Proteome of wild-type mouse soleus muscle (1 to 454 of 2729)

The soleus, a slow-twitch and largely oxidative hindlimb muscle, was taken from wild-type mice. These animals served as controls in a study of mice lacking Wfs1, the gene for the endoplasmic reticulum protein wolframin, whose loss causes Wolfram syndrome.

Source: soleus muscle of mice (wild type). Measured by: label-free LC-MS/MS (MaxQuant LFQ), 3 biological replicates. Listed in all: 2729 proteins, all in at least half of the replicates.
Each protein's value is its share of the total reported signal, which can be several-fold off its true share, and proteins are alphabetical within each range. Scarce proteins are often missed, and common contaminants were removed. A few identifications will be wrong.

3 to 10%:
  Aldoa, Fructose-bisphosphate aldolase A
  Ckm, Creatine kinase M-type
  Mb, Myoglobin
  Pygm, Glycogen phosphorylase, muscle form

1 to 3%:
  Aco2, Aconitate hydratase, mitochondrial
  Actc1, Actin, alpha cardiac muscle 1
  Alb, Albumin
  Atp2a1, Sarcoplasmic/endoplasmic reticulum calcium ATPase 1
  Atp5f1a, ATP synthase F(1) complex subunit alpha, mitochondrial
  Atp5f1b, ATP synthase F(1) complex catalytic subunit beta, mitochondrial
  Ca3, Carbonic anhydrase 3
  Eno3, Beta-enolase
  Gapdh, Glyceraldehyde-3-phosphate dehydrogenase
  Hba, Hemoglobin subunit alpha
  Hbb-b1, Hemoglobin subunit beta-1
  Ldha, L-lactate dehydrogenase A chain
  Myl1, Myosin light chain 1/3, skeletal muscle isoform
  Myl11, Myosin regulatory light chain 11
  Pgam2, Phosphoglycerate mutase 2
  Pkm, Pyruvate kinase PKM
  Tpi1, Triosephosphate isomerase

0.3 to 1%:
  Acadl, Long-chain specific acyl-CoA dehydrogenase, mitochondrial
  Acadm, Medium-chain specific acyl-CoA dehydrogenase, mitochondrial
  Agl, Glycogen debranching enzyme
  Ak1, Adenylate kinase isoenzyme 1
  Anxa6, Annexin A6
  Ckmt2, Creatine kinase S-type, mitochondrial
  Cryab, Alpha-crystallin B chain
  Etfa, Electron transfer flavoprotein subunit alpha, mitochondrial
  Fabp3, Fatty acid-binding protein, heart
  Fh, Fumarate hydratase, mitochondrial
  Fhl1, Four and a half LIM domains protein 1
  Flnc, Filamin-C
  Gm20425
  Got1, Aspartate aminotransferase, cytoplasmic
  Got2, Aspartate aminotransferase, mitochondrial
  Gpi, Glucose-6-phosphate isomerase
  Hbb-b2, Hemoglobin subunit beta-2
  Hsp90ab1, Heat shock protein HSP 90-beta
  Hspa8, Heat shock cognate 71 kDa protein
  Hspb6, Heat shock protein beta-6
  Idh2, Isocitrate dehydrogenase [NADP], mitochondrial
  Idh3a, Isocitrate dehydrogenase [NAD] subunit alpha, mitochondrial
  Ldhb, L-lactate dehydrogenase B chain
  Mdh1, Malate dehydrogenase, cytoplasmic
  Mdh2, Malate dehydrogenase, mitochondrial
  Myh1, Myosin-1
  Myh4, Myosin-4
  Myh6, Myosin-6
  Myl2, Myosin regulatory light chain 2, ventricular/cardiac muscle isoform
  Myl3, Myosin light chain 3
  Myom2, Myomesin 2
  Nme2, Nucleoside diphosphate kinase B
  Ogdh, 2-oxoglutarate dehydrogenase complex component E1
  Pfkm, ATP-dependent 6-phosphofructokinase, muscle type
  Pgk1, Phosphoglycerate kinase 1
  Pgm1, Phosphoglucomutase-1
  Pvalb, Parvalbumin alpha
  Slc25a4, ADP/ATP translocase 1
  Srl, Sarcalumenin
  Tpm1, Tropomyosin alpha-1 chain
  Ttn, Titin
  Ugp2, UTP--glucose-1-phosphate uridylyltransferase

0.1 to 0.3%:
  Acaa2, 3-ketoacyl-CoA thiolase, mitochondrial
  Acadvl, Very long-chain specific acyl-CoA dehydrogenase, mitochondrial
  Acat1, Acetyl-CoA acetyltransferase, mitochondrial
  Acsl1, Long-chain-fatty-acid--CoA ligase 1
  Adss1, Adenylosuccinate synthetase isozyme 1
  Akr1b1, Aldo-keto reductase family 1 member B1
  Aldh2, Aldehyde dehydrogenase, mitochondrial
  Aldh6a1, Methylmalonate-semialdehyde/malonate-semialdehyde dehydrogenase [acylating], mitochondrial
  Ankrd2, Ankyrin repeat domain-containing protein 2
  Anxa2, Annexin A2
  Apoa1, Apolipoprotein A-I
  Atp1a2, Sodium/potassium-transporting ATPase subunit alpha-2
  Atp2a2, Sarcoplasmic/endoplasmic reticulum calcium ATPase 2
  Atp2a3, Sarcoplasmic/endoplasmic reticulum calcium ATPase 3
  Atp5f1c, ATP synthase F(1) complex subunit gamma, mitochondrial
  Atp5pb, ATP synthase peripheral stalk subunit b, mitochondrial
  Atp5pd, ATP synthase peripheral stalk subunit d, mitochondrial
  Atp5po, ATP synthase peripheral stalk subunit OSCP, mitochondrial
  Cox4i1, Cytochrome c oxidase subunit 4 isoform 1, mitochondrial
  Cox5a, Cytochrome c oxidase subunit 5A, mitochondrial
  Cs, Citrate synthase, mitochondrial
  Cycs, Cytochrome c, somatic
  Dlat, Dihydrolipoyllysine-residue acetyltransferase component of pyruvate dehydrogenase complex, mitochondrial
  Dld, Dihydrolipoyl dehydrogenase, mitochondrial
  Eci1, Enoyl-CoA delta isomerase 1, mitochondrial
  Eef1a2, Elongation factor 1-alpha 2
  Eef2, Elongation factor 2
  Eno1, Alpha-enolase
  Etfb, Electron transfer flavoprotein subunit beta
  Etfdh, Electron transfer flavoprotein-ubiquinone oxidoreductase, mitochondrial
  Fabp4, Fatty acid-binding protein, adipocyte
  Fth1, Ferritin heavy chain
  Gatd3, Glutamine amidotransferase-like class 1 domain-containing protein 3, mitochondrial
  Gbe1, 1,4-alpha-glucan-branching enzyme
  Gpd1, Glycerol-3-phosphate dehydrogenase [NAD(+)], cytoplasmic
  Gstm1, Glutathione S-transferase Mu 1
  Gstm2, Glutathione S-transferase Mu 2
  Gstp1, Glutathione S-transferase P 1
  Gyg1, Glycogenin-1
  Gys1, Glycogen [starch] synthase, muscle
  Hadh, Hydroxyacyl-coenzyme A dehydrogenase, mitochondrial
  Hadha, Trifunctional enzyme subunit alpha, mitochondrial
  Hadhb, Trifunctional enzyme subunit beta, mitochondrial
  Hk2, Hexokinase-2
  Hspa9, Stress-70 protein, mitochondrial
  Hspb1, Heat shock protein beta-1
  Hspd1, 60 kDa heat shock protein, mitochondrial
  Idh3b, Isocitrate dehydrogenase
  Ldb3, LIM domain-binding protein 3
  Mtco2, Cytochrome c oxidase subunit 2
  Myh2, Myosin-2
  Myh7, Myosin-7
  Myom1, Myomesin-1
  Ndrg2, Protein NDRG2
  Nipsnap2, Protein NipSnap homolog 2
  Nnt, NAD(P) transhydrogenase, mitochondrial
  Oxct1, Succinyl-CoA:3-ketoacid coenzyme A transferase 1, mitochondrial
  P4hb, Protein disulfide-isomerase
  Park7, Parkinson disease protein 7 homolog
  Pdha1, Pyruvate dehydrogenase E1 component subunit alpha, somatic form, mitochondrial
  Pdhb, Pyruvate dehydrogenase E1 component subunit beta, mitochondrial
  Pebp1, Phosphatidylethanolamine-binding protein 1
  Plec, Plectin
  Prdx1, Peroxiredoxin-1
  Prdx2, Peroxiredoxin-2
  Prdx3, Thioredoxin-dependent peroxide reductase, mitochondrial
  Prdx5, Peroxiredoxin-5, mitochondrial
  Prdx6, Peroxiredoxin-6
  Prx, Periaxin
  Pzp, Pregnancy zone protein
  Ryr1, Ryanodine receptor 1
  Sdha, Succinate dehydrogenase [ubiquinone] flavoprotein subunit, mitochondrial
  Serpina1c, Alpha-1-antitrypsin 1-3
  Serpina3k, Serine protease inhibitor A3K
  Serpinb6, Serpin B6
  Slc25a12, Electrogenic aspartate/glutamate antiporter SLC25A12, mitochondrial
  Slc25a3, Solute carrier family 25 member 3
  Smyd1, Histone-lysine N-methyltransferase Smyd1
  Sod2, Superoxide dismutase [Mn], mitochondrial
  Sucla2, Succinate--CoA ligase [ADP-forming] subunit beta, mitochondrial
  Suclg1, Succinate--CoA ligase [ADP/GDP-forming] subunit alpha, mitochondrial
  Tnnc2, Troponin C, skeletal muscle
  Tnni2, Troponin I, fast skeletal muscle
  Tpm3, Tropomyosin alpha-3 chain
  Uba1, Ubiquitin-like modifier-activating enzyme 1
  Uqcrc1, Cytochrome b-c1 complex subunit 1, mitochondrial
  Uqcrc2, Cytochrome b-c1 complex subunit 2, mitochondrial
  Vcl, Vinculin
  Vcp, Transitional endoplasmic reticulum ATPase
  Vdac1, Non-selective voltage-gated ion channel VDAC1
  Ywhae, 14-3-3 protein epsilon

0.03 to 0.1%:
  Acads, Short-chain specific acyl-CoA dehydrogenase, mitochondrial
  Acot13, Acyl-coenzyme A thioesterase 13
  Acot2, Acyl-coenzyme A thioesterase 2, mitochondrial
  Acta1, Actin, alpha skeletal muscle
  Actn2, Alpha-actinin-2
  Acyp2, Acylphosphatase-2
  Adh5, Alcohol dehydrogenase class-3
  Adsl, Adenylosuccinate lyase
  Ahnak, AHNAK nucleoprotein
  Ahsg, Alpha-2-HS-glycoprotein
  Akr1b10, aldose reductase
  Aldh4a1, Delta-1-pyrroline-5-carboxylate dehydrogenase, mitochondrial
  Anxa5, Annexin A5
  Apoa4, Apolipoprotein A-IV
  Arhgdia, Rho GDP-dissociation inhibitor 1
  Atp5f1d, ATP synthase F(1) complex subunit delta, mitochondrial
  Atp5f1e, ATP synthase F(1) complex subunit epsilon, mitochondrial
  Atp5me, ATP synthase F(0) complex subunit e, mitochondrial
  Atp5mf, ATP synthase F(0) complex subunit f, mitochondrial
  Atp5mg, ATP synthase F(0) complex subunit g, mitochondrial
  Bcat2, Branched-chain-amino-acid aminotransferase, mitochondrial
  Bdh1, D-beta-hydroxybutyrate dehydrogenase, mitochondrial
  Bin1, Myc box-dependent-interacting protein 1
  C3, Complement C3
  Ca2, Carbonic anhydrase 2
  Calm1, Calmodulin
  Casq1, Calsequestrin-1
  Cat, Catalase
  Cav1, Caveolin-1
  Cfl2, Cofilin-2
  Cltc, Clathrin heavy chain 1
  Cmya5, Cardiomyopathy-associated protein 5
  Coq8a, Atypical kinase COQ8A, mitochondrial
  Coq9, Ubiquinone biosynthesis protein COQ9, mitochondrial
  Cox5b, Cytochrome c oxidase subunit 5B, mitochondrial
  Cox6a2, Cytochrome c oxidase subunit 6A2, mitochondrial
  Cox6b1, Cytochrome c oxidase subunit 6B1
  Cox6c, Cytochrome c oxidase subunit 6C
  Cpt1b, Carnitine O-palmitoyltransferase 1, muscle isoform
  Cpt2, Carnitine O-palmitoyltransferase 2, mitochondrial
  Ctsd, Cathepsin D
  Cyc1, Cytochrome c1, heme protein, mitochondrial
  Dbi, Acyl-CoA-binding protein
  Des, Desmin
  Dlst, Dihydrolipoyllysine-residue succinyltransferase component of 2-oxoglutarate dehydrogenase complex, mitochondrial
  Echs1, Enoyl-CoA hydratase, mitochondrial
  Eef1g, Elongation factor 1-gamma
  Eif5a/Eif5a2, Eukaryotic translation initiation factor 5A-1
  Esd, S-formylglutathione hydrolase
  Fasn, Fatty acid synthase
  Fkbp3, Peptidyl-prolyl cis-trans isomerase FKBP3
  Fmod, Fibromodulin
  Ftl1, Ferritin light chain 1
  Gdi2, Rab GDP dissociation inhibitor beta
  Gfm2, Ribosome-releasing factor 2, mitochondrial
  Gipc1, PDZ domain-containing protein GIPC1
  Glo1, Lactoylglutathione lyase
  Glud1, Glutamate dehydrogenase 1, mitochondrial
  Gpd2, Glycerol-3-phosphate dehydrogenase, mitochondrial
  Hibadh, 3-hydroxyisobutyrate dehydrogenase, mitochondrial
  Hibch, 3-hydroxyisobutyryl-CoA hydrolase, mitochondrial
  Hint1, Adenosine 5'-monophosphoramidase HINT1
  Hpx, Hemopexin
  Hrc, Histidine rich calcium binding protein
  Hspa1a, Heat shock 70 kDa protein 1A
  Hspa4, Heat shock 70 kDa protein 4
  Hspa5, Endoplasmic reticulum chaperone BiP
  Hspb2, Heat shock protein beta-2
  Hspb7, Heat shock protein beta-7
  Hspe1, 10 kDa heat shock protein, mitochondrial
  Idh3g, Isocitrate dehydrogenase [NAD] subunit gamma 1, mitochondrial
  Ighg/Ighg2a, Ig gamma-2A chain C region, A allele
  Ighg1, Ig gamma-1 chain C region secreted form
  Igkc, Immunoglobulin kappa constant
  Immt, MICOS complex subunit Mic60
  Kgd4, Alpha-ketoglutarate dehydrogenase component 4
  Lgals1, Galectin-1
  Lmcd1, LIM and cysteine-rich domains protein 1
  Lrpprc, Leucine-rich PPR motif-containing protein, mitochondrial
  Lum, Lumican
  Mif, Macrophage migration inhibitory factor
  Mpi, Mannose-6-phosphate isomerase
  Msn, Moesin
  Mug1, Murinoglobulin-1
  Mybpc1, Myosin-binding protein C, slow-type
  Myom3, Myomesin-3
  Naca, Nascent polypeptide-associated complex subunit alpha, muscle-specific form
  Nampt, Nicotinamide phosphoribosyltransferase
  Ndufa10, NADH dehydrogenase [ubiquinone] 1 alpha subcomplex subunit 10, mitochondrial
  Ndufa4, Cytochrome c oxidase subunit NDUFA4
  Ndufa8, NADH dehydrogenase [ubiquinone] 1 alpha subcomplex subunit 8
  Ndufa9, NADH dehydrogenase [ubiquinone] 1 alpha subcomplex subunit 9, mitochondrial
  Ndufs1, NADH-ubiquinone oxidoreductase 75 kDa subunit, mitochondrial
  Ndufs2, NADH dehydrogenase [ubiquinone] iron-sulfur protein 2, mitochondrial
  Ndufs3, NADH dehydrogenase [ubiquinone] iron-sulfur protein 3, mitochondrial
  Ndufv1, NADH dehydrogenase [ubiquinone] flavoprotein 1, mitochondrial
  Npepps, Puromycin-sensitive aminopeptidase
  Nt5c3a, Cytosolic 5'-nucleotidase 3A
  Obscn, Obscurin
  Ogn, Mimecan
  Padi2, Protein-arginine deiminase type-2
  Pc, Pyruvate carboxylase, mitochondrial
  Pcca, Propionyl-CoA carboxylase alpha chain, mitochondrial
  Pcmt1, Protein-L-isoaspartate(D-aspartate) O-methyltransferase
  Pdhx, Pyruvate dehydrogenase protein X component, mitochondrial
  Pdlim1, PDZ and LIM domain protein 1
  Phpt1, 14 kDa phosphohistidine phosphatase
  Plcl1, Inactive phospholipase C-like protein 1
  Plin4, Perilipin-4
  Ppia, Peptidyl-prolyl cis-trans isomerase A
  Ppp1r11, E3 ubiquitin-protein ligase PPP1R11
  Ppp2r1a, Serine/threonine-protein phosphatase 2A 65 kDa regulatory subunit A alpha isoform
  Prkar2a, cAMP-dependent protein kinase type II-alpha regulatory subunit
  Psmd2, 26S proteasome non-ATPase regulatory subunit 2
  Rtn2, Reticulon-2
  Rtn4, Reticulon-4
  Sars2, Serine--tRNA ligase, mitochondrial
  Sdhb, Succinate dehydrogenase [ubiquinone] iron-sulfur subunit, mitochondrial
  Serpina1b, Alpha-1-antitrypsin 1-2
  Slc25a11, Mitochondrial 2-oxoglutarate/malate carrier protein
  Smtnl1, Smoothelin-like protein 1
  Stip1, Stress-induced-phosphoprotein 1
  Tnni1, Troponin I, slow skeletal muscle
  Tnnt3, Troponin T, fast skeletal muscle
  Tpm2, Tropomyosin beta chain
  Tppp3, Tubulin polymerization-promoting protein family member 3
  Tpt1, Translationally-controlled tumor protein
  Trim47, E3 ubiquitin-protein ligase TRIM47
  Trim72, Tripartite motif-containing protein 72
  Ttr, Transthyretin
  Tuba4a, Tubulin alpha-4A chain
  Tubb4b/Tubb4a, Tubulin beta-4B chain
  Txn, Thioredoxin
  Uba52, Ubiquitin-ribosomal protein eL40 fusion protein
  Uqcrb, Cytochrome b-c1 complex subunit 7
  Uqcrfs1, Cytochrome b-c1 complex subunit Rieske, mitochondrial
  Uqcrq, Cytochrome b-c1 complex subunit 8
  Wdr1, WD repeat-containing protein 1
  Ywhag, 14-3-3 protein gamma
  Ywhaz, 14-3-3 protein zeta/delta

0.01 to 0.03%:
  Acss1, Acetyl-coenzyme A synthetase 2-like, mitochondrial
  Adipoq, Adiponectin
  Adk, Adenosine kinase
  Adprhl1, Inactive ADP-ribosyltransferase ARH2
  Ahcy, Adenosylhomocysteinase
  Aifm1, Apoptosis-inducing factor 1, mitochondrial
  Alad, Delta-aminolevulinic acid dehydratase
  Ampd1, AMP deaminase 1
  Anxa1, Annexin A1
  Anxa11, Annexin A11
  Anxa4, Annexin A4
  Anxa7, Annexin A7
  Asrgl1, Isoaspartyl peptidase/L-asparaginase
  Atp1b1, Sodium/potassium-transporting ATPase subunit beta-1
  Atp5mj, ATP synthase F(0) complex subunit j, mitochondrial
  Atp5pf, ATP synthase peripheral stalk subunit F6, mitochondrial
  Bag3, BAG family molecular chaperone regulator 3
  Bckdha, 2-oxoisovalerate dehydrogenase subunit alpha, mitochondrial
  C1qbp, Complement component 1 Q subcomponent-binding protein, mitochondrial
  Calr, Calreticulin
  Cand2, Cullin-associated NEDD8-dissociated protein 2
  Capns1, Calpain small subunit 1
  Cavin1, Caveolae-associated protein 1
  Cbr1, Carbonyl reductase [NADPH] 1
  Cct2, T-complex protein 1 subunit beta
  Cct8, T-complex protein 1 subunit theta
  Ces1c, Carboxylesterase 1C
  Cisd1, CDGSH iron-sulfur domain-containing protein 1
  Clip1, CAP-Gly domain-containing linker protein 1
  Coq7, NADPH-dependent 3-demethoxyubiquinone 3-hydroxylase, mitochondrial
  Csrp3, Cysteine and glycine-rich protein 3
  Dbt, Lipoamide acyltransferase component of branched-chain alpha-keto acid dehydrogenase complex, mitochondrial
  Dcn, Decorin
  Ddb1, DNA damage-binding protein 1
  Ddt, D-dopachrome decarboxylase
  Diaph1, Protein diaphanous homolog 1
  Dnm1l, Dynamin-1-like protein
  Dpysl2, Dihydropyrimidinase-related protein 2
  Dysf, Dysferlin
  Eef1d, Elongation factor 1-delta
  Eif4a2, Eukaryotic initiation factor 4A-II
  Ephx2, Bifunctional epoxide hydrolase 2
  Eprs1, Bifunctional glutamate/proline--tRNA ligase
  Fbn1, Fibrillin-1
  Fkbp1a, Peptidyl-prolyl cis-trans isomerase FKBP1A
  Gars1, Glycine--tRNA ligase
  Gdi1, Rab GDP dissociation inhibitor alpha
  Glod4, Glyoxalase domain-containing protein 4
  Glrx3, Glutaredoxin-3
  Grhpr, Glyoxylate reductase/hydroxypyruvate reductase
  Gstk1, Glutathione S-transferase kappa 1
  Gstm5, Glutathione S-transferase Mu 5
  Gsto1, Glutathione S-transferase omega-1
  Hint2, Adenosine 5'-monophosphoramidase HINT2
  Hnrnpa2b1, Heterogeneous nuclear ribonucleoproteins A2/B1
  Hnrnpa3, Heterogeneous nuclear ribonucleoprotein A3
  Hsp90aa1, Heat shock protein HSP 90-alpha
  Hsp90b1, Endoplasmin
  Iars2, Isoleucine--tRNA ligase, mitochondrial
  Ipo5, Importin-5
  Ivd, Isovaleryl-CoA dehydrogenase, mitochondrial
  Kng1, Kininogen-1
  Kpnb1, Importin subunit beta-1
  Lap3, Cytosol aminopeptidase
  Letm1, Mitochondrial proton/calcium exchanger protein
  Lonp1, Lon protease homolog, mitochondrial
  Lta4h, Leukotriene A-4 hydrolase
  Lypla1, Acyl-protein thioesterase 1
  Macrod1, ADP-ribose glycohydrolase MACROD1
  Map4, Microtubule-associated protein
  Mapk12, Mitogen-activated protein kinase 12
  Me1, NADP-dependent malic enzyme
  Me3, NADP-dependent malic enzyme, mitochondrial
  Mmut, Methylmalonyl-CoA mutase, mitochondrial
  Mpc1, Mitochondrial pyruvate carrier 1
  Mpc2, Mitochondrial pyruvate carrier 2
  Mpst, 3-mercaptopyruvate sulfurtransferase
  Mtatp8, ATP synthase F(0) complex subunit 8
  Mup1/Mup18/Mup11, Major urinary protein 1
  Myh8, Myosin-8
  Mylk2, Myosin light chain kinase 2, skeletal/cardiac muscle
  Ndufa12, NADH dehydrogenase [ubiquinone] 1 alpha subcomplex subunit 12
  Ndufa13, NADH dehydrogenase [ubiquinone] 1 alpha subcomplex subunit 13
  Ndufa6, NADH dehydrogenase [ubiquinone] 1 alpha subcomplex subunit 6
  Ndufab1, Acyl carrier protein, mitochondrial
  Ndufb10, NADH dehydrogenase [ubiquinone] 1 beta subcomplex subunit 10
  Ndufb4, NADH dehydrogenase [ubiquinone] 1 beta subcomplex subunit 4
  Ndufb9, NADH dehydrogenase [ubiquinone] 1 beta subcomplex subunit 9
  Ndufc2, NADH dehydrogenase [ubiquinone] 1 subunit C2
  Ndufs6, NADH dehydrogenase [ubiquinone] iron-sulfur protein 6, mitochondrial
  Ndufs8, NADH dehydrogenase [ubiquinone] iron-sulfur protein 8, mitochondrial
  Ndufv2, NADH dehydrogenase [ubiquinone] flavoprotein 2, mitochondrial
  Neb, Nebulin
  Nqo1, NAD(P)H dehydrogenase [quinone] 1
  Oat, Ornithine aminotransferase, mitochondrial
  Ola1, Obg-like ATPase 1
  Pabpc4, Polyadenylate-binding protein
  Pccb, Propionyl-CoA carboxylase beta chain, mitochondrial
  Pdcd6ip, Programmed cell death 6-interacting protein
  Pdia3, Protein disulfide-isomerase A3
  Pdk2, [Pyruvate dehydrogenase (acetyl-transferring)] kinase isozyme 2, mitochondrial
  Pgd, 6-phosphogluconate dehydrogenase, decarboxylating
  Pgp, Glycerol-3-phosphate phosphatase
  Phb1, Prohibitin 1
  Phb2, Prohibitin-2
  Phka1, Phosphorylase b kinase regulatory subunit alpha, skeletal muscle isoform
  Phkb, Phosphorylase b kinase regulatory subunit beta
  Plin3, Perilipin-3
  Plpbp, Pyridoxal phosphate homeostasis protein
  Ppa1, Inorganic pyrophosphatase
  Ppp1cb, Serine/threonine-protein phosphatase PP1-beta catalytic subunit
  Ppp1r3a, Protein phosphatase 1 regulatory subunit 3A
  Prkaca, cAMP-dependent protein kinase catalytic subunit alpha
  Psma1, Proteasome subunit alpha type-1
  Psma2, Proteasome subunit alpha type-2
  Psma3, Proteasome subunit alpha type-3
  Psma4, Proteasome subunit alpha type-4
  Psma7, Proteasome subunit alpha type-7
  Psmb5, Proteasome subunit beta type-5
  Psmc1, 26S proteasome regulatory subunit 4
  Psmc2, 26S proteasome regulatory subunit 7
  Psmc3, 26S proteasome regulatory subunit 6A
  Psmc4, 26S proteasome regulatory subunit 6B
  Psmc5, 26S proteasome regulatory subunit 8
  Psmd1, 26S proteasome non-ATPase regulatory subunit 1
  Psmd11, 26S proteasome non-ATPase regulatory subunit 11
  Psmd12, 26S proteasome non-ATPase regulatory subunit 12
  Psmd13, 26S proteasome non-ATPase regulatory subunit 13
  Psmd3, 26S proteasome non-ATPase regulatory subunit 3
  Psmd7, 26S proteasome non-ATPase regulatory subunit 7
  Pygb, Glycogen phosphorylase, brain form
  Ran, GTP-binding nuclear protein Ran
  Rdx, Radixin
  Rnh1, Ribonuclease inhibitor
  S100a1, Protein S100-A1
  S100a6, Protein S100-A6
  Sar1a, Small COPII coat GTPase SAR1A
  Scrn3, Secernin-3
  Selenbp1/Selenbp2, Methanethiol oxidase
  Sfn, 14-3-3 protein sigma
  Spr, Sepiapterin reductase
  St13, Hsc70-interacting protein
  Tagln, Transgelin
  Taldo1, Transaldolase
  Tf, Serotransferrin
  Tkt, Transketolase
  Tln1, Talin-1
  Tnnc1, Troponin C, slow skeletal and cardiac muscles
  Tnnt1, Troponin T, slow skeletal muscle
  Trap1, Heat shock protein 75 kDa, mitochondrial
  Tufm, Elongation factor Tu, mitochondrial
  Txnrd1, Thioredoxin reductase 1, cytoplasmic
  Ube2l3, Ubiquitin-conjugating enzyme E2 L3
  Ube2n, Ubiquitin-conjugating enzyme E2 N
  Unc45b, Protein unc-45 homolog B
  Usp14, Ubiquitin carboxyl-terminal hydrolase 14
  Usp5, Ubiquitin carboxyl-terminal hydrolase 5
  Vdac2, Non-selective voltage-gated ion channel VDAC2
  Vdac3, Non-selective voltage-gated ion channel VDAC3
  Ybx3, Y-box-binding protein 3

Myoglobin ranks first, and carbonic anhydrase 3 is also abundant; both are typical of oxidative fibres. Glycolytic enzymes, creatine kinase and mitochondrial proteins are all prominent, which fits a mixed fibre composition. Hemoglobin and albumin reflect blood within the muscle.